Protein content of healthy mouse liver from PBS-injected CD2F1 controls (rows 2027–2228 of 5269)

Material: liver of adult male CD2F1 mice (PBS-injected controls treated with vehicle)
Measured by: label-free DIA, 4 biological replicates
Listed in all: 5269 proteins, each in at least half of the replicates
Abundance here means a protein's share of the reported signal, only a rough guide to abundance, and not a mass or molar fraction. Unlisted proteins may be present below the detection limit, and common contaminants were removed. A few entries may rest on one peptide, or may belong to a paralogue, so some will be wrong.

{"gene": "Sarnp", "protein_name": "SAP domain-containing ribonucleoprotein", "share (ppm)": 50, "seen_in": "4/4"}
{"gene": "Ugt3a1", "protein_name": "UDP-glucuronosyltransferase 3A1", "share (ppm)": 50, "seen_in": "4/4"}
{"gene": "Eif4g3", "protein_name": "Eukaryotic translation initiation factor 4 gamma 3", "share (ppm)": 50, "seen_in": "4/4"}
{"gene": "Slc3a2", "protein_name": "Amino acid transporter heavy chain SLC3A2", "share (ppm)": 50, "seen_in": "4/4"}
{"gene": "Rtf2", "protein_name": "Replication termination factor 2", "share (ppm)": 50, "seen_in": "4/4"}
{"gene": "Mocs1", "protein_name": "Molybdenum cofactor biosynthesis protein 1", "share (ppm)": 50, "seen_in": "4/4"}
{"gene": "Mrpl9", "protein_name": "Large ribosomal subunit protein bL9m", "share (ppm)": 49, "seen_in": "4/4"}
{"gene": "Npepl1", "protein_name": "Probable aminopeptidase NPEPL1", "share (ppm)": 49, "seen_in": "4/4"}
{"gene": "Tm9sf2", "protein_name": "Transmembrane 9 superfamily member 2", "share (ppm)": 49, "seen_in": "4/4"}
{"gene": "Gak", "protein_name": "Cyclin-G-associated kinase", "share (ppm)": 49, "seen_in": "4/4"}
{"gene": "Snrpb/Snrpn", "protein_name": "Small nuclear ribonucleoprotein-associated protein B", "share (ppm)": 49, "seen_in": "4/4"}
{"gene": "Mtor", "protein_name": "Serine/threonine-protein kinase mTOR", "share (ppm)": 49, "seen_in": "4/4"}
{"gene": "Itih2", "protein_name": "Inter-alpha-trypsin inhibitor heavy chain H2", "share (ppm)": 49, "seen_in": "4/4"}
{"gene": "Ppp1ca", "protein_name": "Serine/threonine-protein phosphatase PP1-alpha catalytic subunit", "share (ppm)": 49, "seen_in": "4/4"}
{"gene": "Mrps5", "protein_name": "Small ribosomal subunit protein uS5m", "share (ppm)": 49, "seen_in": "4/4"}
{"gene": "Ipo5", "protein_name": "Importin-5", "share (ppm)": 49, "seen_in": "4/4"}
{"gene": "Uap1", "protein_name": "UDP-N-acetylhexosamine pyrophosphorylase", "share (ppm)": 49, "seen_in": "4/4"}
{"gene": "Aifm2", "protein_name": "Ferroptosis suppressor protein 1", "share (ppm)": 49, "seen_in": "4/4"}
{"gene": "Gatm", "protein_name": "Glycine amidinotransferase, mitochondrial", "share (ppm)": 49, "seen_in": "4/4"}
{"gene": "Top1", "protein_name": "DNA topoisomerase 1", "share (ppm)": 49, "seen_in": "4/4"}
{"gene": "Slc25a42", "protein_name": "Mitochondrial coenzyme A transporter SLC25A42", "share (ppm)": 49, "seen_in": "4/4"}
{"gene": "Adipoq", "protein_name": "Adiponectin", "share (ppm)": 49, "seen_in": "4/4"}
{"gene": "Cutc", "protein_name": "Copper homeostasis protein cutC homolog", "share (ppm)": 49, "seen_in": "4/4"}
{"gene": "Apoc4", "protein_name": "Apolipoprotein C-IV", "share (ppm)": 49, "seen_in": "4/4"}
{"gene": "Myadm", "protein_name": "Myeloid-associated differentiation marker", "share (ppm)": 49, "seen_in": "4/4"}
{"gene": "Ttll12", "protein_name": "Tubulin--tyrosine ligase-like protein 12", "share (ppm)": 49, "seen_in": "4/4"}
{"gene": "Slc35d1", "protein_name": "Nucleotide sugar transporter SLC35D1", "share (ppm)": 49, "seen_in": "4/4"}
{"gene": "Dkc1", "protein_name": "H/ACA ribonucleoprotein complex subunit DKC1", "share (ppm)": 49, "seen_in": "4/4"}
{"gene": "Stim1", "protein_name": "Stromal interaction molecule 1", "share (ppm)": 49, "seen_in": "4/4"}
{"gene": "Dpt", "protein_name": "Dermatopontin", "share (ppm)": 49, "seen_in": "3/4"}
{"gene": "Hnrnpa0", "protein_name": "Heterogeneous nuclear ribonucleoprotein A0", "share (ppm)": 49, "seen_in": "4/4"}
{"gene": "Washc4", "protein_name": "WASH complex subunit 4", "share (ppm)": 48, "seen_in": "4/4"}
{"gene": "Lamc1", "protein_name": "Laminin subunit gamma-1", "share (ppm)": 48, "seen_in": "4/4"}
{"gene": "Spcs2", "protein_name": "Signal peptidase complex subunit 2", "share (ppm)": 48, "seen_in": "4/4"}
{"gene": "Gltpd2", "protein_name": "Glycolipid transfer protein domain-containing protein 2", "share (ppm)": 48, "seen_in": "4/4"}
{"gene": "Tbca", "protein_name": "Tubulin-specific chaperone A", "share (ppm)": 48, "seen_in": "4/4"}
{"gene": "Mrpl19", "protein_name": "Large ribosomal subunit protein bL19m", "share (ppm)": 48, "seen_in": "4/4"}
{"gene": "Hars1", "protein_name": "Histidine--tRNA ligase, cytoplasmic", "share (ppm)": 48, "seen_in": "4/4"}
{"gene": "Cox17", "protein_name": "Cytochrome c oxidase copper chaperone", "share (ppm)": 48, "seen_in": "4/4"}
{"gene": "Tomm20", "protein_name": "Mitochondrial import receptor subunit TOM20 homolog", "share (ppm)": 48, "seen_in": "4/4"}
{"gene": "Serpina1c", "protein_name": "Alpha-1-antitrypsin 1-3", "share (ppm)": 48, "seen_in": "4/4"}
{"gene": "Ldlrap1", "protein_name": "Low density lipoprotein receptor adapter protein 1", "share (ppm)": 48, "seen_in": "4/4"}
{"gene": "Abcb4", "protein_name": "Phosphatidylcholine translocator ABCB4", "share (ppm)": 48, "seen_in": "4/4"}
{"gene": "Ecsit", "protein_name": "Evolutionarily conserved signaling intermediate in Toll pathway, mitochondrial", "share (ppm)": 48, "seen_in": "4/4"}
{"gene": "Cd38", "protein_name": "ADP-ribosyl cyclase/cyclic ADP-ribose hydrolase 1", "share (ppm)": 48, "seen_in": "4/4"}
{"gene": "Arf5", "protein_name": "ADP-ribosylation factor 5", "share (ppm)": 48, "seen_in": "4/4"}
{"gene": "Impdh2", "protein_name": "Inosine-5'-monophosphate dehydrogenase 2", "share (ppm)": 48, "seen_in": "4/4"}
{"gene": "Farsa", "protein_name": "Phenylalanine--tRNA ligase alpha subunit", "share (ppm)": 48, "seen_in": "4/4"}
{"gene": "Etnk2", "protein_name": "Ethanolamine kinase 2", "share (ppm)": 48, "seen_in": "4/4"}
{"gene": "Mrpl2", "protein_name": "Large ribosomal subunit protein uL2m", "share (ppm)": 48, "seen_in": "4/4"}
{"gene": "Sco2", "protein_name": "Protein SCO2 homolog, mitochondrial", "share (ppm)": 48, "seen_in": "4/4"}
{"gene": "Dcaf11", "protein_name": "DDB1- and CUL4-associated factor 11", "share (ppm)": 48, "seen_in": "4/4"}
{"gene": "Mrps7", "protein_name": "Small ribosomal subunit protein uS7m", "share (ppm)": 48, "seen_in": "4/4"}
{"gene": "Psmb8", "protein_name": "Proteasome subunit beta type-8", "share (ppm)": 48, "seen_in": "4/4"}
{"gene": "Snrnp40", "protein_name": "U5 small nuclear ribonucleoprotein 40 kDa protein", "share (ppm)": 47, "seen_in": "4/4"}
{"gene": "Gns", "protein_name": "N-acetylglucosamine-6-sulfatase", "share (ppm)": 47, "seen_in": "4/4"}
{"gene": "Lrpap1", "protein_name": "Alpha-2-macroglobulin receptor-associated protein", "share (ppm)": 47, "seen_in": "4/4"}
{"gene": "Itih4", "protein_name": "Inter alpha-trypsin inhibitor, heavy chain 4", "share (ppm)": 47, "seen_in": "4/4"}
{"gene": "Mrpl45", "protein_name": "Large ribosomal subunit protein mL45", "share (ppm)": 47, "seen_in": "4/4"}
{"gene": "Srsf10", "protein_name": "Serine/arginine-rich splicing factor 10", "share (ppm)": 47, "seen_in": "4/4"}
{"gene": "Pyroxd2", "protein_name": "Pyridine nucleotide-disulfide oxidoreductase domain-containing protein 2", "share (ppm)": 47, "seen_in": "4/4"}
{"gene": "Pdcd4", "protein_name": "Programmed cell death protein 4", "share (ppm)": 47, "seen_in": "4/4"}
{"gene": "Eps15l1", "protein_name": "Epidermal growth factor receptor substrate 15-like 1", "share (ppm)": 47, "seen_in": "4/4"}
{"gene": "Myh14", "protein_name": "Myosin-14", "share (ppm)": 47, "seen_in": "4/4"}
{"gene": "Lsm2", "protein_name": "U6 snRNA-associated Sm-like protein LSm2", "share (ppm)": 47, "seen_in": "4/4"}
{"gene": "Opa3", "protein_name": "Optic atrophy 3 protein homolog", "share (ppm)": 47, "seen_in": "4/4"}
{"gene": "Slc2a2", "protein_name": "Solute carrier family 2, facilitated glucose transporter member 2", "share (ppm)": 47, "seen_in": "4/4"}
{"gene": "Zmpste24", "protein_name": "CAAX prenyl protease 1 homolog", "share (ppm)": 47, "seen_in": "4/4"}
{"gene": "Ap2s1", "protein_name": "AP-2 complex subunit sigma", "share (ppm)": 47, "seen_in": "4/4"}
{"gene": "Dync1i2", "protein_name": "Cytoplasmic dynein 1 intermediate chain 2", "share (ppm)": 47, "seen_in": "4/4"}
{"gene": "Itpr3", "protein_name": "Inositol 1,4,5-trisphosphate-gated calcium channel ITPR3", "share (ppm)": 47, "seen_in": "4/4"}
{"gene": "Mrpl23", "protein_name": "Large ribosomal subunit protein uL23m", "share (ppm)": 47, "seen_in": "4/4"}
{"gene": "Fmo4", "protein_name": "Dimethylaniline monooxygenase [N-oxide-forming] 4", "share (ppm)": 47, "seen_in": "4/4"}
{"gene": "Emd", "protein_name": "Emerin", "share (ppm)": 47, "seen_in": "4/4"}
{"gene": "L3hypdh", "protein_name": "Trans-L-3-hydroxyproline dehydratase", "share (ppm)": 47, "seen_in": "4/4"}
{"gene": "Snap47", "protein_name": "Synaptosomal-associated protein 47", "share (ppm)": 47, "seen_in": "4/4"}
{"gene": "Mtrex", "protein_name": "Exosome RNA helicase MTR4", "share (ppm)": 47, "seen_in": "4/4"}
{"gene": "Prrc1", "protein_name": "Protein PRRC1", "share (ppm)": 47, "seen_in": "4/4"}
{"gene": "Snrpe", "protein_name": "Small nuclear ribonucleoprotein E", "share (ppm)": 47, "seen_in": "4/4"}
{"gene": "Fndc3a", "protein_name": "Fibronectin type-III domain-containing protein 3A", "share (ppm)": 47, "seen_in": "4/4"}
{"gene": "Anxa1", "protein_name": "Annexin A1", "share (ppm)": 47, "seen_in": "4/4"}
{"gene": "Rhob", "protein_name": "Rho-related GTP-binding protein RhoB", "share (ppm)": 47, "seen_in": "4/4"}
{"gene": "Srsf5", "protein_name": "Serine/arginine-rich splicing factor 5", "share (ppm)": 47, "seen_in": "4/4"}
{"gene": "Atp6v1a", "protein_name": "V-type proton ATPase catalytic subunit A", "share (ppm)": 47, "seen_in": "4/4"}
{"gene": "Maip1", "protein_name": "m-AAA protease-interacting protein 1, mitochondrial", "share (ppm)": 46, "seen_in": "4/4"}
{"gene": "Ncln", "protein_name": "BOS complex subunit NCLN", "share (ppm)": 46, "seen_in": "4/4"}
{"gene": "Rap1a", "protein_name": "Ras-related protein Rap-1A", "share (ppm)": 46, "seen_in": "4/4"}
{"gene": "Agfg2", "protein_name": "Arf-GAP domain and FG repeat-containing protein 2", "share (ppm)": 46, "seen_in": "4/4"}
{"gene": "Ciao2b", "protein_name": "Cytosolic iron-sulfur assembly component 2B", "share (ppm)": 46, "seen_in": "4/4"}
{"gene": "Adrm1", "protein_name": "Proteasomal ubiquitin receptor ADRM1", "share (ppm)": 46, "seen_in": "4/4"}
{"gene": "Znf638", "protein_name": "Zinc finger protein 638", "share (ppm)": 46, "seen_in": "4/4"}
{"gene": "Slc27a4", "protein_name": "Long-chain fatty acid transport protein 4", "share (ppm)": 46, "seen_in": "4/4"}
{"gene": "Lpcat3", "protein_name": "Lysophospholipid acyltransferase 5", "share (ppm)": 46, "seen_in": "4/4"}
{"gene": "Itpa", "protein_name": "Inosine triphosphate pyrophosphatase", "share (ppm)": 46, "seen_in": "4/4"}
{"gene": "Mrps6", "protein_name": "Small ribosomal subunit protein bS6m", "share (ppm)": 46, "seen_in": "4/4"}
{"gene": "Eif4g2", "protein_name": "Eukaryotic translation initiation factor 4 gamma 2", "share (ppm)": 46, "seen_in": "4/4"}
{"gene": "Gtpbp1", "protein_name": "GTP-binding protein 1", "share (ppm)": 46, "seen_in": "4/4"}
{"gene": "Clint1", "protein_name": "Clathrin interactor 1", "share (ppm)": 46, "seen_in": "4/4"}
{"gene": "Gng12", "protein_name": "Guanine nucleotide-binding protein G(I)/G(S)/G(O) subunit gamma-12", "share (ppm)": 46, "seen_in": "4/4"}
{"gene": "Ppp5c", "protein_name": "Serine/threonine-protein phosphatase 5", "share (ppm)": 46, "seen_in": "4/4"}
{"gene": "Atp6v1g1", "protein_name": "V-type proton ATPase subunit G 1", "share (ppm)": 46, "seen_in": "4/4"}
{"gene": "Otulin", "protein_name": "Ubiquitin thioesterase otulin", "share (ppm)": 46, "seen_in": "4/4"}
{"gene": "Abcb10", "protein_name": "ATP-binding cassette sub-family B member 10, mitochondrial", "share (ppm)": 46, "seen_in": "4/4"}
{"gene": "Gnpda1", "protein_name": "Glucosamine-6-phosphate deaminase 1", "share (ppm)": 46, "seen_in": "4/4"}
{"gene": "Tsg101", "protein_name": "Tumor susceptibility gene 101 protein", "share (ppm)": 46, "seen_in": "4/4"}
{"gene": "Mrpl1", "protein_name": "Large ribosomal subunit protein uL1m", "share (ppm)": 46, "seen_in": "4/4"}
{"gene": "Rdh11", "protein_name": "Retinol dehydrogenase 11", "share (ppm)": 46, "seen_in": "4/4"}
{"gene": "Cavin2", "protein_name": "Caveolae-associated protein 2", "share (ppm)": 46, "seen_in": "4/4"}
{"gene": "Armc1", "protein_name": "Armadillo repeat-containing protein 1", "share (ppm)": 46, "seen_in": "4/4"}
{"gene": "Xpo1", "protein_name": "Exportin-1", "share (ppm)": 46, "seen_in": "4/4"}
{"gene": "Slc4a4", "protein_name": "Electrogenic sodium bicarbonate cotransporter 1", "share (ppm)": 46, "seen_in": "4/4"}
{"gene": "Dhrsx", "protein_name": "Polyprenol dehydrogenase", "share (ppm)": 46, "seen_in": "4/4"}
{"gene": "Agt", "protein_name": "Angiotensinogen", "share (ppm)": 46, "seen_in": "4/4"}
{"gene": "Mesd", "protein_name": "LRP chaperone MESD", "share (ppm)": 46, "seen_in": "4/4"}
{"gene": "Napg", "protein_name": "Gamma-soluble NSF attachment protein", "share (ppm)": 46, "seen_in": "4/4"}
{"gene": "Tsfm", "protein_name": "Elongation factor Ts, mitochondrial", "share (ppm)": 46, "seen_in": "4/4"}
{"gene": "Fbxo22", "protein_name": "F-box only protein 22", "share (ppm)": 46, "seen_in": "4/4"}
{"gene": "Galt", "protein_name": "Galactose-1-phosphate uridylyltransferase", "share (ppm)": 46, "seen_in": "4/4"}
{"gene": "Zc3h15", "protein_name": "Zinc finger CCCH domain-containing protein 15", "share (ppm)": 46, "seen_in": "4/4"}
{"gene": "Ghitm", "protein_name": "Growth hormone-inducible transmembrane protein", "share (ppm)": 46, "seen_in": "4/4"}
{"gene": "Htatsf1", "protein_name": "17S U2 SnRNP complex component HTATSF1", "share (ppm)": 46, "seen_in": "4/4"}
{"gene": "Coq7", "protein_name": "NADPH-dependent 3-demethoxyubiquinone 3-hydroxylase, mitochondrial", "share (ppm)": 46, "seen_in": "4/4"}
{"gene": "Tmem11", "protein_name": "Transmembrane protein 11, mitochondrial", "share (ppm)": 46, "seen_in": "4/4"}
{"gene": "Ambp", "protein_name": "Protein AMBP", "share (ppm)": 46, "seen_in": "4/4"}
{"gene": "Dync1li2", "protein_name": "Cytoplasmic dynein 1 light intermediate chain 2", "share (ppm)": 46, "seen_in": "4/4"}
{"gene": "Ap1s1", "protein_name": "AP-1 complex subunit sigma-1A", "share (ppm)": 45, "seen_in": "4/4"}
{"gene": "Rbp1", "protein_name": "Retinol-binding protein 1", "share (ppm)": 45, "seen_in": "4/4"}
{"gene": "Mrpl21", "protein_name": "Large ribosomal subunit protein bL21m", "share (ppm)": 45, "seen_in": "4/4"}
{"gene": "Coro7", "protein_name": "Coronin-7", "share (ppm)": 45, "seen_in": "4/4"}
{"gene": "Ctss", "protein_name": "Cathepsin S", "share (ppm)": 45, "seen_in": "4/4"}
{"gene": "Gtf2i", "protein_name": "General transcription factor II-I", "share (ppm)": 45, "seen_in": "4/4"}
{"gene": "Appl1", "protein_name": "DCC-interacting protein 13-alpha", "share (ppm)": 45, "seen_in": "4/4"}
{"gene": "Mcat", "protein_name": "Malonyl-CoA-acyl carrier protein transacylase, mitochondrial", "share (ppm)": 45, "seen_in": "4/4"}
{"gene": "Macf1", "protein_name": "Microtubule-actin cross-linking factor 1, isoforms 1/2/3/4", "share (ppm)": 45, "seen_in": "4/4"}
{"gene": "Armc10", "protein_name": "Armadillo repeat-containing protein 10", "share (ppm)": 45, "seen_in": "4/4"}
{"gene": "Pdxdc1", "protein_name": "Pyridoxal-dependent decarboxylase domain-containing protein 1", "share (ppm)": 45, "seen_in": "4/4"}
{"gene": "Uchl5", "protein_name": "Ubiquitin carboxyl-terminal hydrolase isozyme L5", "share (ppm)": 45, "seen_in": "4/4"}
{"gene": "Fam136a", "protein_name": "Protein FAM136A", "share (ppm)": 45, "seen_in": "4/4"}
{"gene": "Ube2j1", "protein_name": "Ubiquitin-conjugating enzyme E2 J1", "share (ppm)": 45, "seen_in": "4/4"}
{"gene": "Thumpd1", "protein_name": "THUMP domain-containing protein 1", "share (ppm)": 45, "seen_in": "4/4"}
{"gene": "Dnm1", "protein_name": "Dynamin-1", "share (ppm)": 45, "seen_in": "4/4"}
{"gene": "Dhx15", "protein_name": "ATP-dependent RNA helicase DHX15", "share (ppm)": 45, "seen_in": "4/4"}
{"gene": "Sec23b", "protein_name": "Protein transport protein Sec23B", "share (ppm)": 45, "seen_in": "4/4"}
{"gene": "Recql5", "protein_name": "ATP-dependent DNA helicase Q5", "share (ppm)": 45, "seen_in": "4/4"}
{"gene": "Mbd3", "protein_name": "Methyl-CpG-binding domain protein 3", "share (ppm)": 45, "seen_in": "4/4"}
{"gene": "Vkorc1", "protein_name": "Vitamin K epoxide reductase complex subunit 1", "share (ppm)": 45, "seen_in": "4/4"}
{"gene": "Fuom", "protein_name": "Fucose mutarotase", "share (ppm)": 45, "seen_in": "4/4"}
{"gene": "Mrrf", "protein_name": "Ribosome-recycling factor, mitochondrial", "share (ppm)": 45, "seen_in": "4/4"}
{"gene": "Mthfd1l", "protein_name": "Monofunctional C1-tetrahydrofolate synthase, mitochondrial", "share (ppm)": 45, "seen_in": "4/4"}
{"gene": "Numa1", "protein_name": "Nuclear mitotic apparatus protein 1", "share (ppm)": 45, "seen_in": "4/4"}
{"gene": "Hspa13", "protein_name": "Heat shock 70 kDa protein 13", "share (ppm)": 44, "seen_in": "4/4"}
{"gene": "Fhip2a", "protein_name": "FHF complex subunit HOOK interacting protein 2A", "share (ppm)": 44, "seen_in": "4/4"}
{"gene": "Snrpa", "protein_name": "U1 small nuclear ribonucleoprotein A", "share (ppm)": 44, "seen_in": "4/4"}
{"gene": "Pef1", "protein_name": "Peflin", "share (ppm)": 44, "seen_in": "4/4"}
{"gene": "Slc25a16", "protein_name": "Solute carrier family 25 member 16", "share (ppm)": 44, "seen_in": "4/4"}
{"gene": "Bgn", "protein_name": "Biglycan", "share (ppm)": 44, "seen_in": "4/4"}
{"gene": "Gnaq", "protein_name": "Guanine nucleotide-binding protein G(q) subunit alpha", "share (ppm)": 44, "seen_in": "4/4"}
{"gene": "Arl1", "protein_name": "ADP-ribosylation factor-like protein 1", "share (ppm)": 44, "seen_in": "4/4"}
{"gene": "Acmsd", "protein_name": "2-amino-3-carboxymuconate-6-semialdehyde decarboxylase", "share (ppm)": 44, "seen_in": "4/4"}
{"gene": "Abhd6", "protein_name": "Monoacylglycerol lipase ABHD6", "share (ppm)": 44, "seen_in": "4/4"}
{"gene": "Srrm1", "protein_name": "Serine/arginine repetitive matrix protein 1", "share (ppm)": 44, "seen_in": "4/4"}
{"gene": "Nup54", "protein_name": "Nuclear pore complex protein Nup54", "share (ppm)": 44, "seen_in": "4/4"}
{"gene": "Parl", "protein_name": "Presenilin-associated rhomboid-like protein, mitochondrial", "share (ppm)": 44, "seen_in": "4/4"}
{"gene": "Nudt2", "protein_name": "Bis(5'-nucleosyl)-tetraphosphatase [asymmetrical]", "share (ppm)": 44, "seen_in": "4/4"}
{"gene": "Itga1", "protein_name": "Integrin alpha-1", "share (ppm)": 44, "seen_in": "4/4"}
{"gene": "Pym1", "protein_name": "Partner of Y14 and mago", "share (ppm)": 44, "seen_in": "4/4"}
{"gene": "F11", "protein_name": "Coagulation factor XI", "share (ppm)": 44, "seen_in": "4/4"}
{"gene": "Pepd", "protein_name": "Xaa-Pro dipeptidase", "share (ppm)": 44, "seen_in": "4/4"}
{"gene": "Usp15", "protein_name": "Ubiquitin carboxyl-terminal hydrolase 15", "share (ppm)": 44, "seen_in": "4/4"}
{"gene": "Slc38a4", "protein_name": "Sodium-coupled neutral amino acid transporter 4", "share (ppm)": 44, "seen_in": "4/4"}
{"gene": "Cherp", "protein_name": "Calcium homeostasis endoplasmic reticulum protein", "share (ppm)": 44, "seen_in": "4/4"}
{"gene": "Psme3", "protein_name": "Proteasome activator complex subunit 3", "share (ppm)": 44, "seen_in": "4/4"}
{"gene": "Emilin1", "protein_name": "EMILIN-1", "share (ppm)": 44, "seen_in": "4/4"}
{"gene": "Il6st", "protein_name": "Interleukin-6 receptor subunit beta", "share (ppm)": 44, "seen_in": "4/4"}
{"gene": "Ap3b1", "protein_name": "AP-3 complex subunit beta-1", "share (ppm)": 44, "seen_in": "4/4"}
{"gene": "Serhl", "protein_name": "Serine hydrolase-like protein", "share (ppm)": 44, "seen_in": "4/4"}
{"gene": "Fdx2", "protein_name": "Ferredoxin-2, mitochondrial", "share (ppm)": 43, "seen_in": "4/4"}
{"gene": "C8g", "protein_name": "Complement component C8 gamma chain", "share (ppm)": 43, "seen_in": "4/4"}
{"gene": "Ube2g1", "protein_name": "Ubiquitin-conjugating enzyme E2 G1", "share (ppm)": 43, "seen_in": "4/4"}
{"gene": "Otub1", "protein_name": "Ubiquitin thioesterase OTUB1", "share (ppm)": 43, "seen_in": "4/4"}
{"gene": "Sqle", "protein_name": "Squalene monooxygenase", "share (ppm)": 43, "seen_in": "4/4"}
{"gene": "Acsl6", "protein_name": "Long-chain-fatty-acid--CoA ligase 6", "share (ppm)": 43, "seen_in": "4/4"}
{"gene": "Mylk", "protein_name": "Myosin light chain kinase, smooth muscle", "share (ppm)": 43, "seen_in": "4/4"}
{"gene": "Prpf19", "protein_name": "Pre-mRNA-processing factor 19", "share (ppm)": 43, "seen_in": "4/4"}
{"gene": "Aars2", "protein_name": "Alanine--tRNA ligase, mitochondrial", "share (ppm)": 43, "seen_in": "4/4"}
{"gene": "U2af1", "protein_name": "Splicing factor U2AF 35 kDa subunit", "share (ppm)": 43, "seen_in": "4/4"}
{"gene": "Rbpms", "protein_name": "RNA-binding protein with multiple splicing", "share (ppm)": 43, "seen_in": "4/4"}
{"gene": "Acyp1", "protein_name": "Acylphosphatase-1", "share (ppm)": 43, "seen_in": "4/4"}
{"gene": "Aimp2", "protein_name": "Aminoacyl tRNA synthase complex-interacting multifunctional protein 2", "share (ppm)": 43, "seen_in": "4/4"}
{"gene": "Plxnb2", "protein_name": "Plexin-B2", "share (ppm)": 43, "seen_in": "4/4"}
{"gene": "Steap4", "protein_name": "Metalloreductase STEAP4", "share (ppm)": 43, "seen_in": "4/4"}
{"gene": "Pdcd11", "protein_name": "Protein RRP5 homolog", "share (ppm)": 43, "seen_in": "4/4"}
{"gene": "Q6PIU9", "protein_name": "Uncharacterized protein FLJ45252 homolog", "share (ppm)": 43, "seen_in": "4/4"}
{"gene": "Hspa4l", "protein_name": "Heat shock 70 kDa protein 4L", "share (ppm)": 43, "seen_in": "4/4"}
{"gene": "Necap1", "protein_name": "Adaptin ear-binding coat-associated protein 1", "share (ppm)": 43, "seen_in": "4/4"}
{"gene": "Sec23ip", "protein_name": "SEC23-interacting protein", "share (ppm)": 43, "seen_in": "4/4"}
{"gene": "Ceacam1", "protein_name": "Cell adhesion molecule CEACAM1", "share (ppm)": 43, "seen_in": "4/4"}
{"gene": "Fam210b", "protein_name": "Protein FAM210B, mitochondrial", "share (ppm)": 43, "seen_in": "4/4"}
{"gene": "Itgb4", "protein_name": "Integrin beta-4", "share (ppm)": 43, "seen_in": "4/4"}
{"gene": "Rbx1", "protein_name": "E3 ubiquitin-protein ligase RBX1", "share (ppm)": 43, "seen_in": "4/4"}
{"gene": "Ca14", "protein_name": "Carbonic anhydrase 14", "share (ppm)": 43, "seen_in": "4/4"}
{"gene": "Mtfp1", "protein_name": "Mitochondrial fission process protein 1", "share (ppm)": 43, "seen_in": "4/4"}